# Histidine ammonia-lyase (haly-1) in Caenorhabditis elegans

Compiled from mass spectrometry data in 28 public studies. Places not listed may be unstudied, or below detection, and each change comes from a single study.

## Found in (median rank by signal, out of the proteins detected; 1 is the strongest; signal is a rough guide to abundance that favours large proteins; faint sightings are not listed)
- whole animal: #860 of 4700 (4 studies, 820 to 2500)
- L4 larva: #1000 of 6000 (1 study)
- whole body: #970 of 5100 (9 studies, middle half 620 to 1100)
- whole organism: #1100 of 4100 (6 studies, 810 to 1800)
- young adult: #1300 of 4900 (3 studies, 690 to 1700)
- gravid adult: #1100 of 3400 (1 study)
- whole worm: #800 of 1400 (1 study)
- larva: #1400 of 3300 (1 study)
- adult worm: #1200 of 2100 (1 study)
- dauer larva: #1800 of 3100 (1 study)

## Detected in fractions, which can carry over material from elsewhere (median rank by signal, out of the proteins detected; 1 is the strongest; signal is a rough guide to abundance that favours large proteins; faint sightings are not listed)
- whole-animal lysate, soluble fraction: #800 of 4000 (1 study)
- whole animal, insoluble fraction: #830 of 3900 (1 study)
- L4 larva, mitochondria: #1700 of 5900 (1 study)

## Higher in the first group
- mobility class C vs mobility class A [single whole aged Caenorhabditis elegans worms]: 2.7× (n=10)
- mobility class C vs mobility class B [single whole aged Caenorhabditis elegans worms]: 2.9× (n=10)

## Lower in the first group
- daf-2(e1370) vs wild type, both at day 15 of adulthood [whole adult C. elegans worms]: 2.1× (n=4)
- ncl-1 RNAi vs control RNAi at adult day 6 [whole adult Caenorhabditis elegans worms fed E. coli HT115]: 1.6× (n=5)
- ncl-1 RNAi vs control RNAi at adult day 12 [whole adult Caenorhabditis elegans worms fed E. coli HT115]: 1.5× (n=5)
- adult day 12 vs adult day 2, both control RNAi [whole adult Caenorhabditis elegans worms fed E. coli HT115]: 1.5× (n=5)
- 200 µg/mL silica nanoparticles vs water mock control [whole 4-day-old adult Caenorhabditis elegans EG1285 unc-47p::GFP GABAergic reporter worms]: 2× (n=6)

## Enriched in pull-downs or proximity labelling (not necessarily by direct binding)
- Hsp16.2 pull-down vs pre-immune serum control, at 37 °C [antiserum co-immunoprecipitations from lysate of mixed-stage Caenorhabditis elegans worms]: quantified only in Hsp16.2 37 °C (n=3)